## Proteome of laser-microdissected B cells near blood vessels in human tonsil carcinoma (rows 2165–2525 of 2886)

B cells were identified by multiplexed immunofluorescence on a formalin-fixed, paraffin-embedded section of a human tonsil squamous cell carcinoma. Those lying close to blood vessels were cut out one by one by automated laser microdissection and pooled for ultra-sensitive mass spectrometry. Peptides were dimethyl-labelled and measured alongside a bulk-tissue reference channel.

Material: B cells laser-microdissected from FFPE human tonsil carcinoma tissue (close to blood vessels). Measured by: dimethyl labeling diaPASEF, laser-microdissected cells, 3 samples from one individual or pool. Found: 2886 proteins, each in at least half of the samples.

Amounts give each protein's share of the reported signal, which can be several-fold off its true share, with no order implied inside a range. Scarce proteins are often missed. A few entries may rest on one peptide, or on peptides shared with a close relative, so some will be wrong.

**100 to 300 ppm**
* ACACA
* ACOT9
* ADI1
* ALDH1L1
* ALG9
* ANKFY1
* AP5Z1
* APOB
* ARFGAP3
* ARL2
* ARL3
* ARMC10
* ARRB2
* ASPN
* ATXN2L
* BAG1
* BIN2
* BRD4
* C9
* CARHSP1
* CBX1
* CBX5
* CCDC25
* CDK2
* CES1
* CHMP7
* CIAO3
* CLU
* CNNM3
* CNOT9
* COX7C
* CTSB
* CYTH1
* DAZAP1
* DCTN1
* DDX24
* DDX56
* DDX60
* DHX16
* DIS3
* DNAJC13
* DSC1
* DSP
* DYNC1LI1
* EIF5B
* ELF1
* EMG1
* ERCC2
* F8A1
* FAF1
* FYB1
* GIMAP7
* GIT2
* GOLT1B
* HIBCH
* HM13
* HNRNPLL
* IGBP1
* IGLV8-61
* IMPDH1
* LCP2
* LLGL2
* LTBP2
* MED15
* MROH1
* MRPL49
* MSH6
* MSI2
* MTIF3
* MYOF
* NECAP2
* NECTIN4
* NOL11
* NOSIP
* NPL
* NSL1
* NT5DC2
* NXF1
* OSBPL8
* PALLD
* PAPSS1
* PDK1
* PIGT
* PLA2G4B/JMJD7
* PLD3
* POLR1A
* POLR2B
* PREX1
* PSMB6
* PTMS
* PTPN23
* PTPRF
* PUM3
* PXN
* QKI
* RAB34
* RBBP9
* RBM25
* RCC2
* REL
* RFC1
* RRAGC
* RRP15
* SCFD1
* SEC16A
* SERPINB13
* SERPING1
* SLC4A1
* SLK
* SMARCE1
* SMNDC1
* SPN
* STAG2
* STAT2
* SUCLA2
* TACO1
* TBC1D1
* TBCD
* TMX4
* TRIM38
* TRIM47
* TRIP12
* TUT1
* UACA
* USP10
* USP11
* USP54
* VAV2
* VDAC3
* VRK3
* WDR36
* WDR81
* ZC3HAV1

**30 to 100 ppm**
* ACO1
* ACSL5
* ADA
* AGL
* AHR
* ALDH18A1
* ALDH1B1
* ALKBH5
* ARHGAP30
* ARHGAP45
* ARHGEF16
* ARHGEF6
* ATP6V0D1
* BPTF
* BZW1
* C7
* CASP1
* CCM2
* CCNY
* CDC26
* CHAMP1
* CHD1L
* CISD1
* CKAP5
* COMMD4
* COMMD5
* COPG2
* COPS3
* COPZ1
* CPOX
* CRK
* CTSA
* CWF19L1
* CYGB
* DDAH2
* DGLUCY
* DNM1L
* DPYD
* DSC3
* DUS3L
* EEA1
* EEFSEC
* EIF4G3
* EIF6
* ELAC2
* ELOC
* EMC10
* EP400
* EPX
* ERGIC3
* F13A1
* FAHD2A
* FIBP
* FLYWCH2
* FMOD
* FTL
* G3BP2
* GATD3
* GCA
* GCC2
* GCDH
* GLS
* GOLGB1
* GPC1
* GRWD1
* GSPT1
* HECTD3
* HEXIM1
* HK2
* HMGB3
* HMOX1
* HMOX2
* HNRNPCL3/HNRNPCL1/HNRNPCL4
* HNRNPH1
* HPF1
* IDI1
* IFITM1/IFITM3/IFITM2
* IKBIP
* INTS4
* INTS5
* IPO4
* ISYNA1
* ITGA1
* ITIH1
* ITIH4
* JAK1
* KAT8
* KDM1A
* KIF11
* LAGE3
* LIMS1
* LMCD1
* LRG1
* LRP1
* LSR
* LY75
* LZIC
* LZTFL1
* MAD1L1
* MAK16
* MDC1
* MEPCE
* MFF
* MIA3
* MICAL3
* MINPP1
* MRPL1
* MRPL20
* MTHFD1L
* MYO1C
* MYO1D
* MYO5A
* MYO9B
* NAIP
* NBEAL2
* NCAPD2
* NCBP1
* NCK2
* NCLN
* NCOA7
* NDUFAF2
* NELFCD
* NFRKB
* NFS1
* NHLRC3
* NIT2
* NLN
* NMD3
* NOC3L
* NUCB1
* NUP133
* NUP188
* NUP54
* NUP88
* ORC5
* OSBPL11
* PAFAH1B1
* PALM2AKAP2
* PANK4
* PAPOLA
* PARP4
* PDCL3
* PIGK
* PIGR
* PLAA
* PPFIBP2
* PPP1R2
* PPP3CC
* PPP4C
* PPP4R3A
* PRPF4
* PRPF6
* PTPN13
* RAB3GAP2
* RABGGTB
* RAC2
* RAP1GDS1
* RBBP5
* RBM27
* RBM6
* RBMXL1
* RBP1
* RFC5
* RIF1
* RIMOC1
* RING1
* RMDN1
* RPL32
* RPL37A
* RPP30
* RPRD1A
* RPRD2
* RRAS
* RSF1
* SAMD9
* SAMM50
* SART1
* SCPEP1
* SDCBP
* SEC63
* SHOC2
* SKIC3
* SKP1
* SLC25A12
* SLC25A22
* SMARCC1
* SRBD1
* SRP54
* SRPRB
* ST3GAL1
* STAMBP
* STAT6
* STK38
* SUCLG1
* SURF1
* SYMPK
* SYTL1
* TAOK1
* TEX10
* TIA1
* TIAL1
* TNFAIP2
* TNPO3
* TOMM5
* TRAPPC3
* TRIO
* TRIR
* TRNT1
* TSNAX
* TXLNA
* UBE2L3
* UBE4A
* UBLCP1
* UBQLN2
* UFL1
* UROD
* USP28
* UTP14A
* UTP4
* UTRN
* VIRMA
* VPS13C
* WBP11
* WDFY4
* WIPF2
* XIRP2
* ZCCHC8
* ZNF326